**Mitochondrial thiamine pyrophosphate carrier (Slc25a19), Mus musculus**

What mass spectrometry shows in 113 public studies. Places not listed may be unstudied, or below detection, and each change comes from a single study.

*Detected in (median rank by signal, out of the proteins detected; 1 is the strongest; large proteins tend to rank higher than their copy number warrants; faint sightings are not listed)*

  brown adipose tissue; #870 of 3800 (12 studies, middle half 690 to 1000)
  primary neurons; #1500 of 9200 (1 study)
  adipose tissue; #1600 of 6500 (1 study)
  cardiomyocytes; #2000 of 5800 (2 studies, 960 to 2900)
  subcutaneous adipose tissue; #2400 of 8700 (1 study)
  visceral adipose tissue; #2600 of 8700 (1 study)
  sperm; #1700 of 3800 (2 studies, 1700 to 1800)
  cortex; #2700 of 6700 (1 study)
  hepatocytes; #3100 of 7700 (2 studies, 2200 to 4000)
  spleen; #3300 of 8600 (2 studies, 1400 to 5100)
  cerebellum; #3100 of 6800 (2 studies, 2300 to 3800)
  gonadal white adipocytes; #3300 of 7600 (1 study)
  heart left ventricle; #2700 of 5000 (1 study)
  Hepa 1-6 cells; #3500 of 7800 (1 study)
  activated B cells; #3500 of 7800 (2 studies, 3200 to 3900)
  kidney tubules; #3200 of 6100 (2 studies, 2900 to 3500)
  striatum; #3800 of 7800 (3 studies, 3000 to 4500)
  heart; #3100 of 5400 (4 studies, 1600 to 3900)
  kidney; #3300 of 5900 (12 studies, middle half 2700 to 3700)
  B cells; #3600 of 6800 (2 studies, 3000 to 4200)
  cerebral cortex; #3800 of 7100 (4 studies, 3600 to 4600)
  aorta; #2900 of 4200 (2 studies, 2400 to 3400)
  prefrontal cortex; #3600 of 6300 (2 studies, 3400 to 3800)
  thalamus; #4300 of 8800 (1 study)
  hippocampus; #3800 of 6700 (8 studies, middle half 3200 to 4100)
  activated CD4+ T cells; #3300 of 4800 (1 study)
  gonadal adipose tissue; #3900 of 6400 (1 study)
  liver; #4200 of 7200 (7 studies, 2100 to 6000)
  subcutaneous white adipose tissue; #4000 of 6100 (3 studies, 3600 to 5300)
  Th2 cells; #4300 of 7200 (1 study)
  hypothalamus; #4100 of 6300 (3 studies, 3100 to 4300)
  pancreatic islets; #4800 of 8500 (2 studies, 4400 to 5200)
  cytotoxic T cells; #4400 of 6800 (2 studies, 4100 to 4700)
  Th17 cells; #4200 of 6000 (1 study)
  N9 microglia; #4300 of 6300 (1 study)
  brain; #4600 of 7200 (12 studies, middle half 3400 to 4800)
  cortical neurons; #5000 of 8600 (1 study)
  splenic red pulp macrophages; #4400 of 6400 (1 study)
  hippocampal neurons; #5100 of 8000 (1 study)
  CD4+ T cells; #4800 of 7100 (2 studies, 4700 to 4900)
  spinal cord macrophages; #5200 of 8400 (1 study)
  microglia; #5000 of 7400 (1 study)
  thoracic aorta; #5200 of 7900 (1 study)
  glomeruli; #5800 of 9700 (1 study)
  brain endothelial cells; #5000 of 7200 (1 study)
  spinal cord stem cell cultures; #5300 of 7700 (1 study)
  embryonic fibroblasts; #5700 of 8800 (1 study)
  hepatoma cells; #5700 of 8600 (1 study)
  colon epithelial cells; #5400 of 7700 (1 study)

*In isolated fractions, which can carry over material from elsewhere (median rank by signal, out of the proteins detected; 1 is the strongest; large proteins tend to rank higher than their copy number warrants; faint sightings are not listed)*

  brown adipose tissue, mitochondria; #330 of 2700 (2 studies, 290 to 360)
  brown adipocytes, mitochondria; #560 of 3200 (1 study)

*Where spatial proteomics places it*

  mitochondrion; E14TG2a cells

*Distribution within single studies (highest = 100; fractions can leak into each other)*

  kidney 100, brain 67, liver 45
  kidney 100, brain 66, liver 38

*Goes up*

  primary B cells from mouse lymph nodes, activated in culture; LPS + IL-4 stimulation vs naive: 1.9× (n=3)
  membrane fraction of bone marrow cells from INR leukemic mice co-cultured with bone marrow endothelial cells; Compound 27 Elovl1 inhibitor (7 days) vs vehicle: 1.6× (n=3)
  brain of C57BL/6J mice; 4 weeks vs 1 week of age: 2.9× (n=9)
  brown adipose tissue of mice; 12 weeks high-fat diet vs chow diet, in wild type: 1.5× (n=4)
  mouse Hepa1-6 hepatoma cells; 6-AN/Cys@ZIF-8 (24 h) vs untreated: 1.5× (n=4)
  kidney of C57BL/6J mice; 4 weeks vs 1 week of age: 2.5× (n=10)
  quiescent primary lung fibroblasts from mice, grown to confluence in culture; 450 mOsm/l medium vs 350 mOsm/l control, both at 37 °C: 1.5× (n=2)
  quadriceps muscle of young mice; voluntary wheel running vs sedentary, female mice at ZT16: 1.5× (n=3)
  sorted male germ cells from mouse testis; zygotene vs leptotene spermatocytes: 2.7× (n=3)
  spleen of C57BL/6J mice; 8 weeks vs 4 weeks of age: 1.6× (n=10)
  subcutaneous white adipose tissue of male C57BL/6J mice; cold (5 °C) vs thermoneutral (30 °C), 3 weeks: 3.5× (n=5)

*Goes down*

  splenic CD23+ B cells from mice, purified and stimulated in vitro; TLR9 ligand added vs none, in Rock1 knockout B cells stimulated with anti-IgM and anti-CD40: 1.4× (n=4)
  B cells purified from lymph nodes of adult C57BL/6 mice; anti-IgM + IL-4 (40 h) vs naive: 1.6× (n=3)
  EpCAM+ colonic epithelial cells sorted from distal colon of C57BL/6 mice; wild-type C. rodentium-attached cells (6 dpi) vs uninfected: 1.5× (n=3)
  EpCAM+ colonic epithelial cells sorted from distal colon of C57BL/6 mice; CRM12 C. rodentium-attached cells (6 dpi) vs uninfected: 1.4× (n=3)
  mouse embryonic fibroblasts and early iPSC colonies during reprogramming with Yamanaka factors; day 3 vs day 0 of reprogramming, CYLD-deficient: 1.5× (n=3)
  intestinal epithelial cells isolated from the colon of mice; wild-type Citrobacter rodentium infection vs uninfected: 1.3× (n=2)
  liver of male C57BL/6 mice; CCl4 vs olive oil control: 1.3× (n=3)
  right ventricle of mice; Pkp2 conditional knockout vs control: 1.5× (n=5)
  right ventricle of adult mice; high-fat diet, L-NAME and chronic hypoxia vs standard chow diet: 1.9× (n=4)
  testis of 21-month-old male C57BL/6J mice; young plasma sEV injection vs PBS injection: 2.2× (n=4)

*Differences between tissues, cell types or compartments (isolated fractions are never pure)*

  Mus musculus; dorsal spinal cord vs dorsal root ganglia: 1.8× higher (n=6)
  Mus musculus; kidney vs brain: 1.5× higher (n=2)
  Mus musculus; liver vs brain: 1.5× lower (n=2)
  Mus musculus; liver vs brain: 1.7× lower (n=2)